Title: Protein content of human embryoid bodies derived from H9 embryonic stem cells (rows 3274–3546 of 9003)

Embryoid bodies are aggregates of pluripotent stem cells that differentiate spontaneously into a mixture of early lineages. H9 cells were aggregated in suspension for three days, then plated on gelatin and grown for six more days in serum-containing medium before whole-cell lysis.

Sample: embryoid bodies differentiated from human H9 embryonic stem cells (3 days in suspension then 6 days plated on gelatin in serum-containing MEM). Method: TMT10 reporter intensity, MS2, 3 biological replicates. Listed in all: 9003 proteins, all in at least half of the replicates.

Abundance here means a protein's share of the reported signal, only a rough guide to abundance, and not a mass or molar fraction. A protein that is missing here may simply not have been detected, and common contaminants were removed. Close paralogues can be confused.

rank,gene,protein,amount (ppm)
3274,TK1,"Thymidine kinase, cytosolic",79
3275,GSTCD,Glutathione S-transferase C-terminal domain-containing protein,79
3276,AGPAT4,1-acyl-sn-glycerol-3-phosphate acyltransferase delta,79
3277,WAC,WW domain-containing adapter protein with coiled-coil,79
3278,KIN,DNA/RNA-binding protein KIN17,79
3279,MINPP1,Multiple inositol polyphosphate phosphatase 1,79
3280,WASH3P/WASH2P/WASHC1,Putative WAS protein family homolog 3,79
3281,BABAM1,BRISC and BRCA1-A complex member 1,79
3282,BAIAP2L1,BAR/IMD domain-containing adapter protein 2-like 1,79
3283,MYO10,Unconventional myosin-X,79
3284,GMPR2,GMP reductase 2,78
3285,MSI2,RNA-binding protein Musashi homolog 2,78
3286,DDI2,Protein DDI1 homolog 2,78
3287,PKP4,Plakophilin-4,78
3288,MKLN1,Muskelin,78
3289,EDRF1,Erythroid differentiation-related factor 1,78
3290,PHF14,PHD finger protein 14,78
3291,UBE2G1,Ubiquitin-conjugating enzyme E2 G1,78
3292,MED12,Mediator of RNA polymerase II transcription subunit 12,78
3293,TIMELESS,Protein timeless homolog,78
3294,CEP43,Centrosomal protein 43,78
3295,UBE2Z,Ubiquitin-conjugating enzyme E2 Z,78
3296,TRIP13,Pachytene checkpoint protein 2 homolog,78
3297,BTF3L4,Transcription factor BTF3 homolog 4,78
3298,ZNF608,Zinc finger protein 608,78
3299,PUM2,Pumilio homolog 2,78
3300,WFS1,Wolframin,78
3301,TARBP2,RISC-loading complex subunit TARBP2,78
3302,AGFG1,Arf-GAP domain and FG repeat-containing protein 1,78
3303,ABL1,Tyrosine-protein kinase ABL1,78
3304,CNOT4,CCR4-NOT transcription complex subunit 4,78
3305,STAT2,Signal transducer and activator of transcription 2,78
3306,PHAX,Phosphorylated adapter RNA export protein,78
3307,GNS,N-acetylglucosamine-6-sulfatase,77
3308,PI4K2A,Phosphatidylinositol 4-kinase type 2-alpha,77
3309,NUDT12,NAD-capped RNA hydrolase NUDT12,77
3310,TLE4,Transducin-like enhancer protein 4,77
3311,TRAPPC4,Trafficking protein particle complex subunit 4,77
3312,EIF2B2,Translation initiation factor eIF2B subunit beta,77
3313,CCDC80,Coiled-coil domain-containing protein 80,77
3314,ARMC1,Armadillo repeat-containing protein 1,77
3315,WDR19,WD repeat-containing protein 19,77
3316,AFG2B,ATPase family gene 2 protein homolog B,77
3317,GAN,Gigaxonin,77
3318,TMX2,Thioredoxin-related transmembrane protein 2,77
3319,HAUS1,HAUS augmin-like complex subunit 1,77
3320,HECTD4,Probable E3 ubiquitin-protein ligase HECTD4,77
3321,TIPRL,TIP41-like protein,77
3322,DR1,Protein Dr1,77
3323,IFT74,Intraflagellar transport protein 74 homolog,77
3324,POLR1G,DNA-directed RNA polymerase I subunit RPA34,77
3325,RPF1,Ribosome production factor 1,77
3326,STK24,Serine/threonine-protein kinase 24,77
3327,ALG9,"Alpha-1,2-mannosyltransferase ALG9",77
3328,SLC38A10,Solute carrier family 38 member 10,77
3329,TOP3A,DNA topoisomerase 3-alpha,77
3330,EXOSC3,Exosome complex component RRP40,76
3331,MAVS,Mitochondrial antiviral-signaling protein,76
3332,C11orf98,Uncharacterized protein C11orf98,76
3333,TMA16,Translation machinery-associated protein 16,76
3334,THNSL1,Threonine synthase-like 1,76
3335,MSTO1,Protein misato homolog 1,76
3336,NUP43,Nucleoporin Nup43,76
3337,PDLIM4,PDZ and LIM domain protein 4,76
3338,STAM2,Signal transducing adapter molecule 2,76
3339,COPS7B,COP9 signalosome complex subunit 7b,76
3340,PPP3R1,Calcineurin subunit B type 1,76
3341,RCN3,Reticulocalbin-3,76
3342,OXA1L,Mitochondrial inner membrane protein OXA1L,76
3343,PRODH,"Proline dehydrogenase 1, mitochondrial",76
3344,M6PR,Cation-dependent mannose-6-phosphate receptor,76
3345,REXO2,"Oligoribonuclease, mitochondrial",76
3346,AP1M2,AP-1 complex subunit mu-2,76
3347,TRAPPC3,Trafficking protein particle complex subunit 3,76
3348,AK4,"Adenylate kinase 4, mitochondrial",76
3349,FKBP2,Peptidyl-prolyl cis-trans isomerase FKBP2,76
3350,ARFGAP1,ADP-ribosylation factor GTPase-activating protein 1,76
3351,SLFN5,Schlafen family member 5,76
3352,RAP2B,Ras-related protein Rap-2b,76
3353,PHKB,Phosphorylase b kinase regulatory subunit beta,76
3354,FN3KRP,Ketosamine-3-kinase,76
3355,HPCAL1/HPCA,Hippocalcin-like protein 1,76
3356,SRCAP,Helicase SRCAP,76
3357,LMOD1,Leiomodin-1,76
3358,KIF1C,Kinesin-like protein KIF1C,76
3359,SERPINE2,Glia-derived nexin,76
3360,BCL7A,B-cell CLL/lymphoma 7 protein family member A,76
3361,DPCD,Protein DPCD,76
3362,SSR3,Translocon-associated protein subunit gamma,76
3363,ACTR10,Actin-related protein 10,76
3364,MED16,Mediator of RNA polymerase II transcription subunit 16,76
3365,KANK2,KN motif and ankyrin repeat domain-containing protein 2,76
3366,WIPI2,WD repeat domain phosphoinositide-interacting protein 2,76
3367,RSBN1L,Lysine-specific demethylase RSBN1L,76
3368,ARMCX2,Armadillo repeat-containing X-linked protein 2,76
3369,RINT1,RAD50-interacting protein 1,75
3370,SDE2,Splicing regulator SDE2,75
3371,KIAA1671,Uncharacterized protein KIAA1671,75
3372,ABI2,Abl interactor 2,75
3373,CLTB,Clathrin light chain B,75
3374,ACSF2,"Medium-chain acyl-CoA ligase ACSF2, mitochondrial",75
3375,COX6B1,Cytochrome c oxidase subunit 6B1,75
3376,RABL3,Rab-like protein 3,75
3377,TTI2,TELO2-interacting protein 2,75
3378,S100A6,Protein S100-A6,75
3379,CTH,Cystathionine gamma-lyase,75
3380,PHC2,Polyhomeotic-like protein 2,75
3381,CHD3,Chromodomain-helicase-DNA-binding protein 3,75
3382,CUTA,Protein CutA,75
3383,MIEN1,Migration and invasion enhancer 1,75
3384,SCML2,Sex comb on midleg-like protein 2,75
3385,GCLC,Glutamate--cysteine ligase catalytic subunit,75
3386,NDUFA7,NADH dehydrogenase [ubiquinone] 1 alpha subcomplex subunit 7,75
3387,S100A10,Protein S100-A10,75
3388,RNPS1,RNA-binding protein with serine-rich domain 1,75
3389,GIPC1,PDZ domain-containing protein GIPC1,75
3390,ETHE1,"Persulfide dioxygenase ETHE1, mitochondrial",75
3391,ACSS3,"Acyl-CoA synthetase short-chain family member 3, mitochondrial",75
3392,PON2,Serum paraoxonase/arylesterase 2,75
3393,UBL5,Ubiquitin-like protein 5,75
3394,STXBP4,Syntaxin-binding protein 4,75
3395,VIL1,Villin-1,75
3396,WWC2,Protein WWC2,75
3397,RAB31,Ras-related protein Rab-31,75
3398,TLK2,Serine/threonine-protein kinase tousled-like 2,75
3399,LLGL2,LLGL scribble cell polarity complex component 2,75
3400,SAR1B,Small COPII coat GTPase SAR1B,75
3401,PRUNE1,Exopolyphosphatase PRUNE1,75
3402,EED,Polycomb protein EED,74
3403,TBRG4,FAST kinase domain-containing protein 4,74
3404,MAPK7,Mitogen-activated protein kinase 7,74
3405,MAN1B1,"Endoplasmic reticulum mannosyl-oligosaccharide 1,2-alpha-mannosidase",74
3406,NEO1,Neogenin,74
3407,EMC8,ER membrane protein complex subunit 8,74
3408,ZNF292,Zinc finger protein 292,74
3409,HEATR3,HEAT repeat-containing protein 3,74
3410,MED23,Mediator of RNA polymerase II transcription subunit 23,74
3411,OTUD7B,OTU domain-containing protein 7B,74
3412,RELA,Transcription factor p65,74
3413,CD276,CD276 antigen,74
3414,EXOSC7,Exosome complex component RRP42,74
3415,IRF2BP1,Interferon regulatory factor 2-binding protein 1,74
3416,RPS19BP1,Active regulator of SIRT1,74
3417,ACBD5,Acyl-CoA-binding domain-containing protein 5,74
3418,SUN1,SUN domain-containing protein 1,74
3419,MRTFA,Myocardin-related transcription factor A,74
3420,COG6,Conserved oligomeric Golgi complex subunit 6,74
3421,CYP20A1,Cytochrome P450 20A1,74
3422,NCALD,Neurocalcin-delta,74
3423,PITHD1,PITH domain-containing protein 1,74
3424,RAPH1,Ras-associated and pleckstrin homology domains-containing protein 1,74
3425,CRIP2,Cysteine-rich protein 2,74
3426,RPL37,Large ribosomal subunit protein eL37,74
3427,STOML2,"Stomatin-like protein 2, mitochondrial",74
3428,WASF1,Actin-binding protein WASF1,73
3429,POFUT1,GDP-fucose protein O-fucosyltransferase 1,73
3430,POGLUT3,Protein O-glucosyltransferase 3,73
3431,SNX9,Sorting nexin-9,73
3432,AAK1,AP2-associated protein kinase 1,73
3433,GCC1,GRIP and coiled-coil domain-containing protein 1,73
3434,TUT7,Terminal uridylyltransferase 7,73
3435,KANK1,KN motif and ankyrin repeat domain-containing protein 1,73
3436,HIRA,Protein HIRA,73
3437,RACGAP1,Rac GTPase-activating protein 1,73
3438,OSBPL1A,Oxysterol-binding protein-related protein 1,73
3439,GPATCH4,G patch domain-containing protein 4,73
3440,CPSF4,Cleavage and polyadenylation specificity factor subunit 4,73
3441,EXOSC2,Exosome complex component RRP4,73
3442,NCOA2,Nuclear receptor coactivator 2,73
3443,CAT,Catalase,73
3444,GUF1,"Translation factor GUF1, mitochondrial",73
3445,DHFR,Dihydrofolate reductase,73
3446,AVEN,Cell death regulator Aven,73
3447,ALS2,Alsin,73
3448,TACC2,Transforming acidic coiled-coil-containing protein 2,73
3449,VPS28,Vacuolar protein sorting-associated protein 28 homolog,73
3450,HEBP1,Heme-binding protein 1,73
3451,HLA-A,"HLA class I histocompatibility antigen, A alpha chain",73
3452,ATE1,Arginyl-tRNA--protein transferase 1,73
3453,TMEM33,Transmembrane protein 33,73
3454,RAB4A,Ras-related protein Rab-4A,73
3455,MGMT,Methylated-DNA--protein-cysteine methyltransferase,73
3456,RIOK2,Serine/threonine-protein kinase RIO2,73
3457,MTMR9,Myotubularin-related protein 9,73
3458,RAI1,Retinoic acid-induced protein 1,73
3459,CC2D1A,Coiled-coil and C2 domain-containing protein 1A,72
3460,DCP1B,mRNA-decapping enzyme 1B,72
3461,ADI1,Acireductone dioxygenase,72
3462,NELL2,Protein kinase C-binding protein NELL2,72
3463,KRR1,KRR1 small subunit processome component homolog,72
3464,CCNB1,G2/mitotic-specific cyclin-B1,72
3465,MCU,"Calcium uniporter protein, mitochondrial",72
3466,MORF4L2,Mortality factor 4-like protein 2,72
3467,GDAP1,Ganglioside-induced differentiation-associated protein 1,72
3468,SEMA7A,Semaphorin-7A,72
3469,PRMT3,Protein arginine N-methyltransferase 3,72
3470,MPI,Mannose-6-phosphate isomerase,72
3471,UBE2C,Ubiquitin-conjugating enzyme E2 C,72
3472,PPHLN1,Periphilin 1,72
3473,MEN1,Menin,72
3474,USP3,Ubiquitin carboxyl-terminal hydrolase 3,72
3475,SH3BGRL3,SH3 domain-binding glutamic acid-rich-like protein 3,72
3476,COA3,"Cytochrome c oxidase assembly factor 3 homolog, mitochondrial",72
3477,LACTB2,Endoribonuclease LACTB2,72
3478,TMEM131,Transmembrane protein 131,72
3479,MPHOSPH6,M-phase phosphoprotein 6,72
3480,RSU1,Ras suppressor protein 1,72
3481,DRAP1,Dr1-associated corepressor,72
3482,DDX51,ATP-dependent RNA helicase DDX51,72
3483,COX7A2,"Cytochrome c oxidase subunit 7A2, mitochondrial",72
3484,AK1,Adenylate kinase isoenzyme 1,72
3485,LRATD2,Protein LRATD2,72
3486,PRSS23,Serine protease 23,72
3487,HOMER3,Homer protein homolog 3,72
3488,HABP4,Intracellular hyaluronan-binding protein 4,72
3489,ENY2,Transcription and mRNA export factor ENY2,72
3490,CYB5R1,NADH-cytochrome b5 reductase 1,71
3491,CCDC85C,Coiled-coil domain-containing protein 85C,71
3492,NELFE,Negative elongation factor E,71
3493,RALGAPB,Ral GTPase-activating protein subunit beta,71
3494,NRBP1,Nuclear receptor-binding protein,71
3495,EPM2AIP1,EPM2A-interacting protein 1,71
3496,N4BP2,NEDD4-binding protein 2,71
3497,CANT1,Soluble calcium-activated nucleotidase 1,71
3498,C5orf22,UPF0489 protein C5orf22,71
3499,CCZ1/CCZ1B,Vacuolar fusion protein CCZ1 homolog,71
3500,ISCU,Iron-sulfur cluster assembly enzyme ISCU,71
3501,PLCB4,"1-phosphatidylinositol 4,5-bisphosphate phosphodiesterase beta-4",71
3502,TM9SF2,Transmembrane 9 superfamily member 2,71
3503,PDXK,Pyridoxal kinase,71
3504,NSMCE3,Non-structural maintenance of chromosomes element 3 homolog,71
3505,HDGFL3,Hepatoma-derived growth factor-related protein 3,71
3506,TRIM26,Tripartite motif-containing protein 26,71
3507,CDK16,Cyclin-dependent kinase 16,71
3508,SPDL1,Protein Spindly,71
3509,MRPS15,Small ribosomal subunit protein uS15m,71
3510,KIF13A,Kinesin-like protein KIF13A,71
3511,LTV1,Protein LTV1 homolog,71
3512,NOS1AP,Carboxyl-terminal PDZ ligand of neuronal nitric oxide synthase protein,71
3513,GYG1,Glycogenin-1,71
3514,CEP97,Centrosomal protein of 97 kDa,71
3515,CASP6,Caspase-6,71
3516,ZNF281,Zinc finger protein 281,71
3517,FLT1,Vascular endothelial growth factor receptor 1,71
3518,FN3K,Fructosamine-3-kinase,71
3519,MRPL9,Large ribosomal subunit protein bL9m,71
3520,NCAPD3,Condensin-2 complex subunit D3,71
3521,CHM,Rab proteins geranylgeranyltransferase component A 1,71
3522,RIPK1,Receptor-interacting serine/threonine-protein kinase 1,71
3523,EIF4E2,Eukaryotic translation initiation factor 4E type 2,70
3524,OXR1,Oxidation resistance protein 1,70
3525,LIMD1,LIM domain-containing protein 1,70
3526,LYPLAL1,Lysophospholipase-like protein 1,70
3527,DCAKD,Dephospho-CoA kinase domain-containing protein,70
3528,MAP2K7,Dual specificity mitogen-activated protein kinase kinase 7,70
3529,TACO1,Translational activator of cytochrome c oxidase 1,70
3530,PPP2R3A,Serine/threonine-protein phosphatase 2A regulatory subunit B'' subunit alpha,70
3531,TTC19,"Tetratricopeptide repeat protein 19, mitochondrial",70
3532,RBM8A,RNA-binding protein 8A,70
3533,SLC38A1,Sodium-coupled neutral amino acid symporter 1,70
3534,FAM120B,Constitutive coactivator of peroxisome proliferator-activated receptor gamma,70
3535,RPP38,Ribonuclease P protein subunit p38,70
3536,TBCC,Tubulin-specific chaperone C,70
3537,OSGEP,tRNA N6-adenosine threonylcarbamoyltransferase,70
3538,WNK2,Serine/threonine-protein kinase WNK2,70
3539,MTHFS,5-formyltetrahydrofolate cyclo-ligase,70
3540,BBX,HMG box transcription factor BBX,70
3541,ALG1,Chitobiosyldiphosphodolichol beta-mannosyltransferase,70
3542,CLPP,"ATP-dependent Clp protease proteolytic subunit, mitochondrial",70
3543,CASKIN2,Caskin-2,70
3544,SDR39U1,Epimerase family protein SDR39U1,70
3545,GIT2,ARF GTPase-activating protein GIT2,70
3546,CEP41,Centrosomal protein of 41 kDa,70